**Homo sapiens Protein disulfide-isomerase A2 (PDIA2)**

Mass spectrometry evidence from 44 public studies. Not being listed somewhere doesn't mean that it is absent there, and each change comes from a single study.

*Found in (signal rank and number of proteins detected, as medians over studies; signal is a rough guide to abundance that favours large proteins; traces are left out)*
pancreatic stroma [#20 of 2000 (1 study)]
pancreas [#25 of 2600 (7 studies, 14 to 2200)]
exocrine pancreas parenchyma [#32 of 2500 (1 study)]
exocrine pancreas [#50 of 5800 (2 studies, 20 to 80)]
pancreatic islets [#88 of 4700 (3 studies, 28 to 100)]
pancreatic tumor [#400 of 8200 (2 studies, 180 to 630)]
RPMI 8226 cells [#580 of 4900 (1 study)]
bone marrow plasma cells [#1400 of 5900 (1 study)]
esophagus [#1500 of 4700 (2 studies, 910 to 2100)]
SK-N-BE(2) cells [#1800 of 5600 (1 study)]
neuroblastoma cells [#1300 of 2700 (2 studies, 700 to 1800)]
jejunal mucosa [#2100 of 6400 (1 study)]
SK-N-BE(2) cells (Homo sapiens with Human alphaherpesvirus 3) [#2000 of 5600 (1 study)]
Merkel cell carcinoma xenograft tumor (Homo sapiens with Mus musculus) [#3400 of 11000 (1 study)]
SU-DIPGXIII cells [#1800 of 2600 (1 study)]
imBMEP-A cells [#2100 of 3500 (1 study)]
JeKo-1 cells [#2800 of 5500 (1 study)]
VL-17A cells [#3000 of 6100 (1 study)]
ileum [#2400 of 3500 (1 study)]
substantia nigra [#3100 of 5200 (1 study)]
white matter [#3600 of 6900 (1 study)]
OCI-Ly1 cells [#4000 of 7900 (1 study)]
breast tumor [#3700 of 6700 (1 study)]
OPM-2 cells [#4200 of 8100 (1 study)]
D283 Med cells [#4900 of 9600 (1 study)]
Mast97 cells [#4700 of 8700 (1 study)]
jejunal enterocytes [#4000 of 6200 (1 study)]
myocardium [#4100 of 6000 (1 study)]
Hep3B2.1-7 cells [#4500 of 6600 (1 study)]
SH-SY5Y cells [#6200 of 9400 (1 study)]

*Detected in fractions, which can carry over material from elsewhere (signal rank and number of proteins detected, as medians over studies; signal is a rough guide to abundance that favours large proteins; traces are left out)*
RPMI 8226 cells, cell surface [#530 of 2400 (1 study)]
stomach, ultrafiltrate below 10 kDa [#470 of 1700 (1 study)]

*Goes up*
esophageal biopsies from humans | Barrett's esophagus vs normal esophagus | 2.2-fold (n=5)
human JeKo-1 mantle cell lymphoma cells with CRISPR activation | CTL019 CAR-T cells (3 days) vs no CAR-T cells, non-targeting control | 2.4-fold (n=3)
human JMSU1 bladder cancer cells | erdafitinib-resistant vs parental | quantified only in resistant (n=3)
human OCI-Ly18 diffuse large B cell lymphoma cells | EZH2 inhibitor vs DMSO | quantified only in EZH2 inhibitor (n=4)
human OCI-Ly18 diffuse large B cell lymphoma cells | DOT1L inhibitor plus EZH2 inhibitor vs DMSO | quantified only in Combination (n=4)
patient-derived SU-DIPGXIII diffuse midline glioma cells | FB23-2 (8 µM, 24 h) vs DMSO | 2.2-fold (n=3)

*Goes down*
microdissected parenchymal regions of pancreas from pancreatic ductal adenocarcinoma patients | neoplastic parenchyma vs histologically healthy acinar parenchyma | 33-fold (n=9)
human Hep3B hepatoma cells with endogenous PNPLA3 (HiBiT-tagged) | PNPLA3-I148M vs wild-type PNPLA3 | 2.2-fold (n=8)
human Hep3B hepatoma cells with endogenous PNPLA3 (HiBiT-tagged) | PNPLA3-I148M vs wild-type PNPLA3, both treated with oleic acid for 16 h | 2.1-fold (n=8)
human imBMEP-A immortalized bone marrow erythroid progenitor cells | day 7 vs day 0 of differentiation | 1.6-fold (n=8)
formalin-fixed paraffin-embedded pancreas tissue from people | acinar cell carcinoma vs normal | 30-fold (n=9)
formalin-fixed paraffin-embedded pancreas tissue from people | pancreatoblastoma vs normal | 8000-fold (n=9)
formalin-fixed paraffin-embedded pancreas tissue from people | pancreatic ductal adenocarcinoma vs normal | 3000-fold (n=9)
formalin-fixed paraffin-embedded pancreas tissue from people | pancreatoblastoma vs acinar cell carcinoma | 58-fold (n=10)
human induced pluripotent stem cell-derived retinal pigment epithelium monolayers | 48 h after enzymatic dissociation vs undissociated monolayer | 1.8-fold (n=3)

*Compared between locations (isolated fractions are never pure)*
Homo sapiens | ductal organoids vs exocrine tissue | 140-fold lower (n=2)
Homo sapiens | islets vs exocrine tissue, non-pregnant | 6.6-fold lower (n=6)